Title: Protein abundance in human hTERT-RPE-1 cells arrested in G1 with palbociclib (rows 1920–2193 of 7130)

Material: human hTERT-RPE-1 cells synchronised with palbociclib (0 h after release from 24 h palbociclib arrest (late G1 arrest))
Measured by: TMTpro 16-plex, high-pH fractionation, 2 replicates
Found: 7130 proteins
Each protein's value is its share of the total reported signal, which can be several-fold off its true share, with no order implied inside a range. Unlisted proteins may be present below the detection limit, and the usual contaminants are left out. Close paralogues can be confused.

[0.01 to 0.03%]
ACTBL2, Beta-actin-like protein 2
ACTR1A, Alpha-centractin
ADD2, Beta-adducin
ADD3, Gamma-adducin
ADI1, Acireductone dioxygenase
AFG2B, ATPase family gene 2 protein homolog B
AGL, Glycogen debranching enzyme
ALDH1B1, Aldehyde dehydrogenase X, mitochondrial
ALDH2, Aldehyde dehydrogenase, mitochondrial
ANKMY2, Ankyrin repeat and MYND domain-containing protein 2
APRT, Adenine phosphoribosyltransferase
ARF6, ADP-ribosylation factor 6
ARFGAP2, ADP-ribosylation factor GTPase-activating protein 2
ARIH1, E3 ubiquitin-protein ligase ARIH1
ARMC6, Armadillo repeat-containing protein 6
ARMT1, Damage-control phosphatase ARMT1
ASH2L, Set1/Ash2 histone methyltransferase complex subunit ASH2
ATP6V0D1, V-type proton ATPase subunit d 1
BCAT1, Branched-chain-amino-acid aminotransferase, cytosolic
BPNT1, 3'(2'),5'-bisphosphate nucleotidase 1
BRAT1, Integrator complex assembly factor BRAT1
BRIX1, Ribosome biogenesis protein BRX1 homolog
BTF3L4, Transcription factor BTF3 homolog 4
C21orf33, Glutamine amidotransferase-like class 1 domain-containing protein 3B, mitochondrial
CAB39, Calcium-binding protein 39
CCDC50, Coiled-coil domain-containing protein 50
CCN1, CCN family member 1
CD109, CD109 antigen
CDC27, Cell division cycle protein 27 homolog
CDK1, Cyclin-dependent kinase 1
CELF1, CUGBP Elav-like family member 1
CHD1L, Chromodomain-helicase-DNA-binding protein 1-like
CHMP4B, Charged multivesicular body protein 4b
CHMP7, Charged multivesicular body protein 7
CMAS, N-acylneuraminate cytidylyltransferase
CMBL, Carboxymethylenebutenolidase homolog
CNBP, CCHC-type zinc finger nucleic acid binding protein
CNOT3, CCR4-NOT transcription complex subunit 3
COG2, Conserved oligomeric Golgi complex subunit 2
COG5, Conserved oligomeric Golgi complex subunit 5
COG7, Conserved oligomeric Golgi complex subunit 7
COLGALT1, Procollagen galactosyltransferase 1
CORO2B, Coronin-2B
COX5B, Cytochrome c oxidase subunit 5B, mitochondrial
CPD, Carboxypeptidase D
CPT2, Carnitine O-palmitoyltransferase 2, mitochondrial
CTSA, Lysosomal protective protein
DDX50, ATP-dependent RNA helicase DDX50
DDX52, Probable ATP-dependent RNA helicase DDX52
DERA, Deoxyribose-phosphate aldolase
DFFA, DNA fragmentation factor subunit alpha
DHCR24, Delta(24)-sterol reductase
DICER1, Endoribonuclease Dicer
DLC1, Rho GTPase-activating protein 7
DLGAP4, Disks large-associated protein 4
DNAJC10, DnaJ homolog subfamily C member 10
DNAJC11, DnaJ homolog subfamily C member 11
DNAJC2, DnaJ homolog subfamily C member 2
DUT, Deoxyuridine 5'-triphosphate nucleotidohydrolase, mitochondrial
EIF2B4, Translation initiation factor eIF2B subunit delta
ELOB, Elongin-B
ELP3, Elongator complex protein 3
EML1, Echinoderm microtubule-associated protein-like 1
EML3, Echinoderm microtubule-associated protein-like 3
ERGIC1, Endoplasmic reticulum-Golgi intermediate compartment protein 1
ESF1, ESF1 homolog
EXOC6, Exocyst complex component 6
FAHD2A, Oxaloacetate tautomerase FAHD2A, mitochondrial
FAM98A, Protein FAM98A
FAP, Prolyl endopeptidase FAP
FBXO30, F-box only protein 30
FCHO2, F-BAR domain only protein 2
FIP1L1, Pre-mRNA 3'-end-processing factor FIP1
FNTA, Protein farnesyltransferase/geranylgeranyltransferase type-1 subunit alpha
FOCAD, Focadhesin
FUT8, Alpha-(1,6)-fucosyltransferase
GADD45GIP1, Large ribosomal subunit protein mL64
GALE, UDP-glucose 4-epimerase
GALNT1, Polypeptide N-acetylgalactosaminyltransferase 1
GALNT10, Polypeptide N-acetylgalactosaminyltransferase 10
GCC1, GRIP and coiled-coil domain-containing protein 1
GEMIN4, Gem-associated protein 4
GMDS, GDP-mannose 4,6 dehydratase
GOLGA1, Golgin subfamily A member 1
GORASP2, Golgi reassembly-stacking protein 2
GPX8, Probable glutathione peroxidase 8
GRHPR, Glyoxylate reductase/hydroxypyruvate reductase
GTF2F1, General transcription factor IIF subunit 1
H2AX, Histone H2AX
HADH, Hydroxyacyl-coenzyme A dehydrogenase, mitochondrial
HEBP1, Heme-binding protein 1
HEBP2, Heme-binding protein 2
HIBCH, 3-hydroxyisobutyryl-CoA hydrolase, mitochondrial
HMGN1, Non-histone chromosomal protein HMG-14
HSPBP1, Hsp70-binding protein 1
HYPK, Huntingtin-interacting protein K
IGF2BP1, Insulin-like growth factor 2 mRNA-binding protein 1
IGF2BP2, Insulin-like growth factor 2 mRNA-binding protein 2
IKBKG, NF-kappa-B essential modulator
IST1, IST1 homolog
ITGA7, Integrin alpha-7
ITSN2, Intersectin-2
IVD, Isovaleryl-CoA dehydrogenase, mitochondrial
KIF13A, Kinesin-like protein KIF13A
KIF13B, Kinesin-like protein KIF13B
KRR1, KRR1 small subunit processome component homolog
KYAT3, Kynurenine--oxoglutarate transaminase 3
LAMB2, Laminin subunit beta-2
LARS2, Leucine--tRNA ligase, mitochondrial
LDLR, Low-density lipoprotein receptor
LIG3, DNA ligase 3
LNPEP, Leucyl-cystinyl aminopeptidase
LPCAT1, Lysophosphatidylcholine acyltransferase 1
LRRFIP2, Leucine-rich repeat flightless-interacting protein 2
LSG1, Large subunit GTPase 1 homolog
LUC7L2, Putative RNA-binding protein Luc7-like 2
MAD1L1, Mitotic spindle assembly checkpoint protein MAD1
MAGED1, Melanoma-associated antigen D1
MAP1S, Microtubule-associated protein 1S
MAP3K20, Mitogen-activated protein kinase kinase kinase 20
MAPK14, Mitogen-activated protein kinase 14
MED15, Mediator of RNA polymerase II transcription subunit 15
MICALL1, MICAL-like protein 1
MIF, Macrophage migration inhibitory factor
MINPP1, Multiple inositol polyphosphate phosphatase 1
MLKL, Mixed lineage kinase domain-like protein
MRPL11, Large ribosomal subunit protein uL11m
MRPL12, Large ribosomal subunit protein bL12m
MRPL39, Large ribosomal subunit protein mL39
MRPS7, Small ribosomal subunit protein uS7m
MSH3, DNA mismatch repair protein Msh3
MT2A, Metallothionein-2
MTA1, Metastasis-associated protein MTA1
NAA10, N-alpha-acetyltransferase 10
NAGK, N-acetyl-D-glucosamine kinase
NAXE, NAD(P)H-hydrate epimerase
NDUFA10, NADH dehydrogenase [ubiquinone] 1 alpha subcomplex subunit 10, mitochondrial
NDUFA8, NADH dehydrogenase [ubiquinone] 1 alpha subcomplex subunit 8
NDUFA9, NADH dehydrogenase [ubiquinone] 1 alpha subcomplex subunit 9, mitochondrial
NEDD4, E3 ubiquitin-protein ligase NEDD4
NIPBL, Nipped-B-like protein
NKRF, NF-kappa-B-repressing factor
NME1, Nucleoside diphosphate kinase A
NOP14, Nucleolar protein 14
NOP53, Ribosome biogenesis protein NOP53
NR3C1, Glucocorticoid receptor
NT5C3A, Cytosolic 5'-nucleotidase 3A
NT5DC3, 5'-nucleotidase domain-containing protein 3
NUDT21, Cleavage and polyadenylation specificity factor subunit 5
NUP37, Nucleoporin Nup37
OAS3, 2'-5'-oligoadenylate synthase 3
OBSL1, Obscurin-like protein 1
OSTF1, Osteoclast-stimulating factor 1
OTUB1, Ubiquitin thioesterase OTUB1
OTUD4, OTU domain-containing protein 4
P3H3, Prolyl 3-hydroxylase 3
PABPC1, Polyadenylate-binding protein 1
PAFAH1B3, Platelet-activating factor acetylhydrolase IB subunit alpha1
PAK1IP1, p21-activated protein kinase-interacting protein 1
PANK4, 4'-phosphopantetheine phosphatase
PAPOLA, Poly(A) polymerase alpha
PARVA, Alpha-parvin
PDE12, 2',5'-phosphodiesterase 12
PHKB, Phosphorylase b kinase regulatory subunit beta
PHLDB2, Pleckstrin homology-like domain family B member 2
PIEZO1, Piezo-type mechanosensitive ion channel component 1
PIKFYVE, 1-phosphatidylinositol 3-phosphate 5-kinase
PLAU, Urokinase-type plasminogen activator
POLB, DNA polymerase beta
PPIG, Peptidyl-prolyl cis-trans isomerase G
PPIP5K2, Inositol hexakisphosphate and diphosphoinositol-pentakisphosphate kinase 2
PPM1B, Protein phosphatase 1B
PPP1R12C, Protein phosphatase 1 regulatory subunit 12C
PPP1R2, Protein phosphatase inhibitor 2
PPP1R21, Protein phosphatase 1 regulatory subunit 21
PRKCA, Protein kinase C alpha type
PRORP, Mitochondrial ribonuclease P catalytic subunit
PRXL2A, Peroxiredoxin-like 2A
PSMB4, Proteasome subunit beta type-4
PSMB6, Proteasome subunit beta type-6
PSMD14, 26S proteasome non-ATPase regulatory subunit 14
PTCD3, Small ribosomal subunit protein mS39
PTPA, Serine/threonine-protein phosphatase 2A activator
PTPRB, Receptor-type tyrosine-protein phosphatase beta
PUS7, Pseudouridylate synthase 7 homolog
RAC1, Ras-related C3 botulinum toxin substrate 1
RANBP6, Ran-binding protein 6
RAVER1, Ribonucleoprotein PTB-binding 1
RBM10, RNA-binding protein 10
RBM34, RNA-binding protein 34
RBM6, RNA-binding protein 6
RDH14, Retinol dehydrogenase 14
RELA, Transcription factor p65
RIPOR1, Rho family-interacting cell polarization regulator 1
RNF214, RING finger protein 214
RNF40, E3 ubiquitin-protein ligase BRE1B
RPF2, Ribosome production factor 2 homolog
RPL29, Large ribosomal subunit protein eL29
RPL37, Large ribosomal subunit protein eL37
RPL37A, Large ribosomal subunit protein eL43
RPS14, Small ribosomal subunit protein uS11
RPS26, Small ribosomal subunit protein eS26
RPS6KA4, Ribosomal protein S6 kinase alpha-4
RTN3, Reticulon-3
RUFY2, RUN and FYVE domain-containing protein 2
SARNP, SAP domain-containing ribonucleoprotein
SBF1, Myotubularin-related protein 5
SCAF11, Protein SCAF11
SCAMP3, Secretory carrier-associated membrane protein 3
SCCPDH, Saccharopine dehydrogenase-like oxidoreductase
SDHB, Succinate dehydrogenase [ubiquinone] iron-sulfur subunit, mitochondrial
SEPTIN11, Septin-11
SETD7, Histone-lysine N-methyltransferase SETD7
SH3BGRL, Adapter SH3BGRL
SLC12A4, Solute carrier family 12 member 4
SLC1A5, Neutral amino acid transporter B(0)
SLC25A13, Electrogenic aspartate/glutamate antiporter SLC25A13, mitochondrial
SLC30A1, Proton-coupled zinc antiporter SLC30A1
SLC38A10, Solute carrier family 38 member 10
SLC4A1AP, Kanadaptin
SLIRP, SRA stem-loop-interacting RNA-binding protein, mitochondrial
SMARCA2, SWI/SNF-related matrix-associated actin-dependent regulator of chromatin subfamily A member 2
SMU1, WD40 repeat-containing protein SMU1
SNTB2, Beta-2-syntrophin
SNW1, SNW domain-containing protein 1
SNX5, Sorting nexin-5
SORT1, Sortilin
SPTBN2, Spectrin beta chain, non-erythrocytic 2
SRSF4, Serine/arginine-rich splicing factor 4
SSR1, Translocon-associated protein subunit alpha
STAU2, Double-stranded RNA-binding protein Staufen homolog 2
STX18, Syntaxin-18
SUGP2, SURP and G-patch domain-containing protein 2
TBC1D13, TBC1 domain family member 13
TBC1D5, TBC1 domain family member 5
TBC1D9B, TBC1 domain family member 9B
TBL1XR1, F-box-like/WD repeat-containing protein TBL1XR1
TBL2, Transducin beta-like protein 2
TBRG4, FAST kinase domain-containing protein 4
TCAF1, TRPM8 channel-associated factor 1
TCEAL4, Transcription elongation factor A protein-like 4
TECR, Very-long-chain enoyl-CoA reductase
TENM3, Teneurin-3
TM9SF4, Transmembrane 9 superfamily member 4
TMTC3, Protein O-mannosyl-transferase TMTC3
TMX1, Thioredoxin-related transmembrane protein 1
TOMM40, Mitochondrial import receptor subunit TOM40 homolog
TPD52, Tumor protein D52
TRAPPC8, Trafficking protein particle complex subunit 8
TRIM21, E3 ubiquitin-protein ligase TRIM21
TSN, Translin
TSNAX, Translin-associated protein X
TTC27, Tetratricopeptide repeat protein 27
UBE4A, Ubiquitin conjugation factor E4 A
UCHL3, Ubiquitin carboxyl-terminal hydrolase isozyme L3
UQCRFS1, Cytochrome b-c1 complex subunit Rieske, mitochondrial
UROD, Uroporphyrinogen decarboxylase
USP34, Ubiquitin carboxyl-terminal hydrolase 34
UTP6, U3 small nucleolar RNA-associated protein 6 homolog
VPS18, Vacuolar protein sorting-associated protein 18 homolog
VPS29, Vacuolar protein sorting-associated protein 29
VPS39, Vam6/Vps39-like protein
VPS50, Syndetin
WBP11, WW domain-binding protein 11
WDR12, Ribosome biogenesis protein WDR12
WFS1, Wolframin
YAP1, Transcriptional coactivator YAP1
YARS2, Tyrosine--tRNA ligase, mitochondrial
YTHDC2, 3'-5' RNA helicase YTHDC2
YTHDF3, YTH domain-containing family protein 3
ZC3H14, Zinc finger CCCH domain-containing protein 14
ZFYVE16, Zinc finger FYVE domain-containing protein 16
ZNF622, Cytoplasmic 60S subunit biogenesis factor ZNF622
ZZEF1, Zinc finger ZZ-type and EF-hand domain-containing protein 1